Q39817 – Calnexin homolog, Glycine max

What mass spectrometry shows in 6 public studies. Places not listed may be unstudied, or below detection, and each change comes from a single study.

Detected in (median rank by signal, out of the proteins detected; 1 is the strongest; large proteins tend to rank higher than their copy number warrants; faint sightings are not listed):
- alternative protein food	rank 320 of 4300 (1 study)
- tofu	rank 660 of 1300 (1 study)
- leaf	rank 900 of 1800 (2 studies, 810 to 1000)
- seed	rank 1400 of 3500 (1 study)

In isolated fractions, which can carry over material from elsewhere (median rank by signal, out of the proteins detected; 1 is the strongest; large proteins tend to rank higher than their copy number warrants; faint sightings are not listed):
- root nodule, mitochondria	rank 470 of 2600 (1 study)